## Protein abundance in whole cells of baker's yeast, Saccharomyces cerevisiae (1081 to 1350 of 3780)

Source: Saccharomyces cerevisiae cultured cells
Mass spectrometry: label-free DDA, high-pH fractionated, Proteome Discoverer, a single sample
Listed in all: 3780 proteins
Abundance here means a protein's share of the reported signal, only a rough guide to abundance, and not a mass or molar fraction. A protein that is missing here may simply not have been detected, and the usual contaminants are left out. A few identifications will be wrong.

| gene name | name | abundance (ppm) |
| --- | --- | --- |
| SKI3 | Superkiller protein 3 | 36 |
| SHS1 | Seventh homolog of septin 1 | 36 |
| MET7 | Folylpolyglutamate synthase | 36 |
| CSR1 | Phosphatidylinositol transfer protein CSR1 | 36 |
| YLH47 | LETM1 domain-containing protein YLH47, mitochondrial | 36 |
| ESF1 | Pre-rRNA-processing protein ESF1 | 35 |
| SPC110 | Spindle pole body component 110 | 35 |
| UTP21 | U3 small nucleolar RNA-associated protein 21 | 35 |
| TRM3 | tRNA (guanosine(18)-2'-O)-methyltransferase | 35 |
| HYR1 | Glutathione peroxidase-like peroxiredoxin HYR1 | 35 |
| BRE5 | UBP3-associated protein BRE5 | 35 |
| KEL1 | Kelch repeat-containing protein 1 | 35 |
| ESS1 | Peptidyl-prolyl cis-trans isomerase ESS1 | 35 |
| PRX1 | Peroxiredoxin PRX1, mitochondrial | 35 |
| TCD2 | tRNA threonylcarbamoyladenosine dehydratase 2 | 35 |
| APE1 | Vacuolar aminopeptidase 1 | 35 |
| REB1 | DNA-binding protein REB1 | 35 |
| IMP4 | U3 small nucleolar ribonucleoprotein protein IMP4 | 35 |
| NMT1 | Glycylpeptide N-tetradecanoyltransferase | 35 |
| HMT1 | Protein arginine N-methyltransferase 1 | 35 |
| KAP104 | Importin subunit beta-2 | 35 |
| LCB4 | Sphingoid long chain base kinase 4 | 35 |
| ABP140 | tRNA(Thr) (cytosine(32)-N(3))-methyltransferase | 34 |
| MNN1 | Alpha-1,3-mannosyltransferase MNN1 | 34 |
| RPC10 | DNA-directed RNA polymerases I, II, and III subunit RPABC4 | 34 |
| BIO2 | Biotin synthase, mitochondrial | 34 |
| CKI1 | Choline kinase | 34 |
| SOD2 | Superoxide dismutase [Mn], mitochondrial | 34 |
| OXP1 | 5-oxoprolinase | 34 |
| YRB2 | Ran-specific GTPase-activating protein 2 | 34 |
| EFG1 | rRNA-processing protein EFG1 | 34 |
| RIX1 | Pre-rRNA-processing protein RIX1 | 34 |
| EMW1 | Essential for maintenance of the cell wall protein 1 | 34 |
| VMA9 | V-type proton ATPase subunit e | 34 |
| CIC1 | Proteasome-interacting protein CIC1 | 34 |
| UTP7 | U3 small nucleolar RNA-associated protein 7 | 34 |
| DNF1 | Phospholipid-transporting ATPase DNF1 | 34 |
| ABF1 | ARS-binding factor 1 | 34 |
| FOL2 | GTP cyclohydrolase 1 | 34 |
| MPP10 | U3 small nucleolar RNA-associated protein MPP10 | 34 |
| UTP8 | U3 small nucleolar RNA-associated protein 8 | 33 |
| DST1 | Transcription elongation factor S-II | 33 |
| RPC82 | DNA-directed RNA polymerase III subunit RPC3 | 33 |
| COX12 | Cytochrome c oxidase subunit 12, mitochondrial | 33 |
| HCA4 | ATP-dependent RNA helicase HCA4 | 33 |
| RPA34 | DNA-directed RNA polymerase I subunit RPA34 | 33 |
| RPC19 | DNA-directed RNA polymerases I and III subunit RPAC2 | 33 |
| MDM20 | N-terminal acetyltransferase B complex subunit MDM20 | 33 |
| GBP2 | Serine/arginine (SR)-type shuttling mRNA binding protein GBP2 | 33 |
| RFC3 | Replication factor C subunit 3 | 33 |
| GCD1 | Translation initiation factor eIF2B subunit gamma | 33 |
| NOT3 | General negative regulator of transcription subunit 3 | 33 |
| SFB2 | SED5-binding protein 2 | 33 |
| GIM3 | Prefoldin subunit 4 | 33 |
| KTI12 | Protein KTI12 | 33 |
| NDI1 | Rotenone-insensitive NADH-ubiquinone oxidoreductase, mitochondrial | 32 |
| SRM1 | Guanine nucleotide exchange factor SRM1 | 32 |
| DUS3 | tRNA-dihydrouridine(47) synthase [NAD(P)(+)] | 32 |
| CDC11 | Cell division control protein 11 | 32 |
| TCB2 | Tricalbin-2 | 32 |
| NUP133 | Nucleoporin NUP133 | 32 |
| SKP1 | Suppressor of kinetochore protein 1 | 32 |
| SSQ1 | Iron-sulfur cluster biogenesis chaperone, mitochondrial | 32 |
| LSG1 | Large subunit GTPase 1 | 32 |
| RPE1 | Ribulose-phosphate 3-epimerase | 32 |
| P02753ups | Retinol-binding protein 4 (Chain 19-201) | 32 |
| BFR2 | Protein BFR2 | 32 |
| RVS167 | Reduced viability upon starvation protein 167 | 32 |
| YTA12 | Mitochondrial inner membrane m-AAA protease component YTA12 | 32 |
| TOM71 | Protein TOM71 | 32 |
| MCY1 | Putative mitochondrial cysteine synthase | 32 |
| DPL1 | Sphingosine-1-phosphate lyase | 32 |
| URA8 | CTP synthase 2 | 32 |
| PDX1 | Pyruvate dehydrogenase complex protein X component, mitochondrial | 32 |
| CAP2 | F-actin-capping protein subunit beta | 32 |
| ERG4 | Delta(24(24(1)))-sterol reductase ERG4 | 31 |
| HXT5 | Probable glucose transporter HXT5 | 31 |
| NUP60 | Nucleoporin NUP60 | 31 |
| TRM82 | tRNA (guanine-N(7)-)-methyltransferase non-catalytic subunit TRM82 | 31 |
| HXT1 | Low-affinity glucose transporter HXT1 | 31 |
| HEM1 | 5-aminolevulinate synthase, mitochondrial | 31 |
| CSE1 | Importin alpha re-exporter | 31 |
| NSA2 | Ribosome biogenesis protein NSA2 | 31 |
| SSF1 | Ribosome biogenesis protein SSF1 | 31 |
| CCS1 | Superoxide dismutase 1 copper chaperone | 31 |
| EDC3 | Enhancer of mRNA-decapping protein 3 | 31 |
| NUP170 | Nucleoporin NUP170 | 31 |
| YET3 | Endoplasmic reticulum transmembrane protein 3 | 31 |
| RIX7 | Ribosome biogenesis ATPase RIX7 | 31 |
| YET1 | Endoplasmic reticulum transmembrane protein 1 | 31 |
| NUP84 | Nucleoporin NUP84 | 31 |
| TCB1 | Tricalbin-1 | 31 |
| CAP1 | F-actin-capping protein subunit alpha | 31 |
| YMC1 | Mitochondrial glycine transporter YMC1 | 31 |
| KRE2 | Glycolipid 2-alpha-mannosyltransferase | 31 |
| ELP3 | Elongator complex protein 3 | 31 |
| ARC15 | Actin-related protein 2/3 complex subunit 5 | 31 |
| KTR3 | Probable mannosyltransferase KTR3 | 31 |
| MNN11 | Probable alpha-1,6-mannosyltransferase MNN11 | 31 |
| GRX2 | Glutaredoxin-2 | 31 |
| DCP2 | m7GpppN-mRNA hydrolase | 31 |
| GRE2 | NADPH-dependent methylglyoxal reductase GRE2 | 30 |
| GRX1 | Glutaredoxin-1 | 30 |
| CWH41 | Mannosyl-oligosaccharide glucosidase | 30 |
| SIN3 | Transcriptional regulatory protein SIN3 | 30 |
| INP53 | Polyphosphatidylinositol phosphatase INP53 | 30 |
| STE23 | A-factor-processing enzyme | 30 |
| SNZ1 | Pyridoxal 5'-phosphate synthase subunit SNZ1 | 30 |
| TMA16 | Translation machinery-associated protein 16 | 30 |
| ERG25 | C-4 methylsterol oxidase ERG25 | 30 |
| MRP1 | Small ribosomal subunit protein mS43 | 30 |
| STT3 | Dolichyl-diphosphooligosaccharide--protein glycosyltransferase subunit STT3 | 30 |
| BNI5 | Bud neck protein 5 | 30 |
| MRN1 | RNA-binding protein MRN1 | 30 |
| DEF1 | RNA polymerase II degradation factor 1 | 30 |
| IFA38 | Very-long-chain 3-oxoacyl-CoA reductase | 30 |
| VID27 | Vacuolar import and degradation protein 27 | 30 |
| GCD14 | tRNA (adenine(58)-N(1))-methyltransferase catalytic subunit TRM61 | 30 |
| TMA7 | Translation machinery-associated protein 7 | 30 |
| ADI1 | Acireductone dioxygenase | 29 |
| ISY1 | Pre-mRNA-splicing factor ISY1 | 29 |
| MLP1 | Protein MLP1 | 29 |
| FCY1 | Cytosine deaminase | 29 |
| MAK5 | ATP-dependent RNA helicase MAK5 | 29 |
| PBP4 | Protein PBP4 | 29 |
| GIN4 | Serine/threonine-protein kinase GIN4 | 29 |
| YCR087C-A | UPF0743 protein YCR087C-A | 29 |
| PHO8 | Repressible alkaline phosphatase | 29 |
| TAF5 | SAGA complex/transcription factor TFIID complex subunit TAF5 | 29 |
| FRA1 | Putative Xaa-Pro aminopeptidase FRA1 | 29 |
| PIS1 | CDP-diacylglycerol--inositol 3-phosphatidyltransferase | 29 |
| CBP3 | Protein CBP3, mitochondrial | 29 |
| RSM23 | Small ribosomal subunit protein mS29 | 29 |
| TOM20 | Mitochondrial import receptor subunit TOM20 | 29 |
| FET5 | Iron transport multicopper oxidase FET5 | 29 |
| TPS2 | Trehalose-phosphatase | 29 |
| URA1 | Dihydroorotate dehydrogenase (fumarate) | 29 |
| MIC10 | MICOS complex subunit MIC10 | 29 |
| CCP1 | Cytochrome c peroxidase, mitochondrial | 29 |
| YOL057W | Probable dipeptidyl peptidase 3 | 29 |
| NOP6 | Nucleolar protein 6 | 29 |
| PMT4 | Dolichyl-phosphate-mannose--protein mannosyltransferase 4 | 29 |
| SDO1 | Ribosome maturation protein SDO1 | 29 |
| IRR1 | Cohesin subunit SCC3 | 29 |
| GET4 | Golgi to ER traffic protein 4 | 29 |
| MCM4 | DNA replication licensing factor MCM4 | 29 |
| GRX3 | Monothiol glutaredoxin-3 | 29 |
| CDC53 | Cell division control protein 53 | 29 |
| GRX4 | Monothiol glutaredoxin-4 | 29 |
| APN1 | Apurinic-apyrimidinic endonuclease 1 | 29 |
| DRS1 | ATP-dependent RNA helicase DRS1 | 28 |
| PSG1 | PMA1 stabilization in the Golgi protein 1 | 28 |
| HIS3 | Imidazoleglycerol-phosphate dehydratase | 28 |
| REH1 | Cytoplasmic 60S subunit biogenesis factor REH1 | 28 |
| SPA2 | Protein SPA2 | 28 |
| TSC13 | Very-long-chain enoyl-CoA reductase | 28 |
| NOP9 | Nucleolar protein 9 | 28 |
| LCB1 | Serine palmitoyltransferase 1 | 28 |
| RIO2 | Serine/threonine-protein kinase RIO2 | 28 |
| TOP2 | DNA topoisomerase 2 | 28 |
| YML6 | Large ribosomal subunit protein uL4m | 28 |
| TMA46 | Translation machinery-associated protein 46 | 28 |
| YCR051W | Ankyrin repeat-containing protein YCR051W | 28 |
| DBP8 | ATP-dependent RNA helicase DBP8 | 28 |
| STE2 | Pheromone alpha factor receptor | 28 |
| PRB1 | Cerevisin | 28 |
| AFG2 | ATPase family gene 2 protein | 28 |
| YGR130C | Uncharacterized protein YGR130C | 28 |
| RQC2 | Ribosome quality control complex subunit 2 | 28 |
| SSM4 | ERAD-associated E3 ubiquitin-protein ligase DOA10 | 28 |
| CAB2 | Phosphopantothenate--cysteine ligase CAB2 | 28 |
| TIM10 | Mitochondrial import inner membrane translocase subunit TIM10 | 28 |
| MGM101 | Mitochondrial genome maintenance protein MGM101 | 28 |
| VPS4 | Vacuolar protein sorting-associated protein 4 | 28 |
| MAK11 | Protein MAK11 | 28 |
| POL1 | DNA polymerase alpha catalytic subunit A | 27 |
| CKA1 | Casein kinase II subunit alpha | 27 |
| PRP42 | U1 small nuclear ribonucleoprotein component PRP42 | 27 |
| LOC1 | 60S ribosomal subunit assembly/export protein LOC1 | 27 |
| SUR7 | Protein SUR7 | 27 |
| UTP14 | U3 small nucleolar RNA-associated protein 14 | 27 |
| SMC3 | Structural maintenance of chromosomes protein 3 | 27 |
| SNF1 | Carbon catabolite-derepressing protein kinase | 27 |
| YKL033W-A | Probable pseudouridine-5'-phosphatase YKL033W-A | 27 |
| SFH5 | Phosphatidylinositol transfer protein SFH5 | 27 |
| UFD1 | Ubiquitin fusion degradation protein 1 | 27 |
| P01008ups | Antithrombin-III (Chain 33-464) | 27 |
| PRE4 | Proteasome subunit beta type-7 | 27 |
| SEH1 | Nucleoporin SEH1 | 27 |
| SDS23 | Protein SDS23 | 27 |
| NMA1 | Nicotinamide/nicotinic acid mononucleotide adenylyltransferase 1 | 27 |
| RTT10 | tRNA (34-2'-O)-methyltransferase regulator RTT10 | 27 |
| APL6 | AP-3 complex subunit beta | 27 |
| ALT1 | Alanine aminotransferase, mitochondrial | 27 |
| GOS1 | Golgi SNAP receptor complex member 1 | 27 |
| RSC3 | Chromatin structure-remodeling complex protein RSC3 | 26 |
| SUB1 | RNA polymerase II transcriptional coactivator SUB1 | 26 |
| DUG2 | Probable di- and tripeptidase DUG2 | 26 |
| PNP1 | Purine nucleoside phosphorylase | 26 |
| YMR178W | Uncharacterized protein YMR178W | 26 |
| RPL37B | Large ribosomal subunit protein eL37B | 26 |
| YGR266W | Uncharacterized protein YGR266W | 26 |
| MRPL8 | Large ribosomal subunit protein bL17m | 26 |
| MSR1 | Arginine--tRNA ligase, mitochondrial | 26 |
| NPL6 | Chromatin structure-remodeling complex subunit RSC7 | 26 |
| MRPS17 | Small ribosomal subunit protein uS17m | 26 |
| UTP6 | U3 small nucleolar RNA-associated protein 6 | 26 |
| RFC2 | Replication factor C subunit 2 | 26 |
| ATP14 | ATP synthase subunit H, mitochondrial | 26 |
| RPO26 | DNA-directed RNA polymerases I, II, and III subunit RPABC2 | 26 |
| PRP5 | Pre-mRNA-processing ATP-dependent RNA helicase PRP5 | 26 |
| YME2 | Mitochondrial escape protein 2 | 26 |
| FPR2 | Peptidyl-prolyl cis-trans isomerase FPR2 | 26 |
| TOS1 | Probable circularly permuted 1,3-beta-glucanase TOS1 | 26 |
| TIM13 | Mitochondrial import inner membrane translocase subunit TIM13 | 26 |
| COX15 | Heme A synthase COX15 | 26 |
| KGD2 | Dihydrolipoyllysine-residue succinyltransferase component of 2-oxoglutarate dehydrogenase complex, mitochondrial | 26 |
| CPR5 | Peptidyl-prolyl cis-trans isomerase D | 26 |
| YPK1 | Serine/threonine-protein kinase YPK1 | 26 |
| SKI2 | Antiviral helicase SKI2 | 26 |
| NAB3 | Nuclear polyadenylated RNA-binding protein 3 | 26 |
| PMT3 | Dolichyl-phosphate-mannose--protein mannosyltransferase 3 | 26 |
| LAP2 | Leucine aminopeptidase 2 | 26 |
| SWP1 | Dolichyl-diphosphooligosaccharide--protein glycosyltransferase subunit SWP1 | 26 |
| ISD11 | Protein ISD11 | 26 |
| BEM2 | GTPase-activating protein BEM2/IPL2 | 26 |
| SNF4 | 5'-AMP-activated protein kinase subunit gamma | 25 |
| GSH2 | Glutathione synthetase GSH2 | 25 |
| HOC1 | Putative glycosyltransferase HOC1 | 25 |
| BRE1 | E3 ubiquitin-protein ligase BRE1 | 25 |
| RNA14 | mRNA 3'-end-processing protein RNA14 | 25 |
| MCX1 | ATP-dependent clpX-like chaperone, mitochondrial | 25 |
| NUP192 | Nucleoporin NUP192 | 25 |
| UTP5 | U3 small nucleolar RNA-associated protein 5 | 25 |
| PDR12 | ATP-dependent permease PDR12 | 25 |
| HMO1 | High mobility group protein 1 | 25 |
| TYW1 | S-adenosyl-L-methionine-dependent tRNA 4-demethylwyosine synthase | 25 |
| YCK2 | Casein kinase I homolog 2 | 25 |
| SDH2 | Succinate dehydrogenase [ubiquinone] iron-sulfur subunit, mitochondrial | 25 |
| EMG1 | Ribosomal RNA small subunit methyltransferase NEP1 | 25 |
| NUP57 | Nucleoporin NUP57 | 25 |
| RSR1 | Ras-related protein RSR1 | 25 |
| MAK16 | Protein MAK16 | 25 |
| SQT1 | Ribosome assembly protein SQT1 | 25 |
| BRR2 | Pre-mRNA-splicing helicase BRR2 | 25 |
| CDC55 | Protein phosphatase PP2A regulatory subunit B | 25 |
| ERV46 | ER-derived vesicles protein ERV46 | 25 |
| RET1 | DNA-directed RNA polymerase III subunit RPC2 | 25 |
| YNL108C | Uncharacterized protein YNL108C | 25 |
| RFC5 | Replication factor C subunit 5 | 25 |
| ARC19 | Actin-related protein 2/3 complex subunit 4 | 25 |
| PAF1 | RNA polymerase II-associated protein 1 | 24 |
| HHO1 | Histone H1 | 24 |
| CAB4 | Phosphopantetheine adenylyltransferase | 24 |
| CNS1 | Hsp70/Hsp90 co-chaperone CNS1 | 24 |
| SNF7 | Vacuolar-sorting protein SNF7 | 24 |
| END3 | Actin cytoskeleton-regulatory complex protein END3 | 24 |
| MCM2 | DNA replication licensing factor MCM2 | 24 |
| TDA3 | Putative oxidoreductase TDA3 | 24 |
| TRM5 | tRNA (guanine(37)-N(1))-methyltransferase | 24 |
| NPR1 | Nitrogen permease reactivator protein | 24 |
| SOL2 | 6-phosphogluconolactonase-like protein 2 | 24 |
| MRPS35 | Small ribosomal subunit protein mS45 | 24 |
| YJL045W | Succinate dehydrogenase [ubiquinone] flavoprotein subunit 2, mitochondrial | 24 |
| PUP1 | Proteasome subunit beta type-2 | 24 |
| PLP2 | Phosducin-like protein 2 | 24 |
| TRA1 | SAGA complex/NuA4 acetyltransferase complex subunit TRA1 | 24 |
| ASF1 | Histone chaperone ASF1 | 24 |
| GUT2 | Glycerol-3-phosphate dehydrogenase, mitochondrial | 24 |
| RAD27 | Flap endonuclease 1 | 24 |